# IKBIP, Uncharacterized protein, Gallus gallus [A0A3Q2UAR7]

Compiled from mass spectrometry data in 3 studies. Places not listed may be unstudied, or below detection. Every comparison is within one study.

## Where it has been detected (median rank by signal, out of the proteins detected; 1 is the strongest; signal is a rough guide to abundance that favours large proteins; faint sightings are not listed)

* embryonic fibroblasts | rank 1500 of 2300 (1 study)

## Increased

* day 15 vs day 1 of chondrogenic culture — chondrogenic micromass cultures from chicken embryonic limb bud chondroprogenitor cells — 1.8x (n=3)

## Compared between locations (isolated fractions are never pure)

* migrasomes (collagen) vs cell body — Gallus gallus embryo cells — 3.2x higher (n=3)
* migrasomes (trypsin) vs cell body — Gallus gallus embryo cells — 2.5x higher (n=2)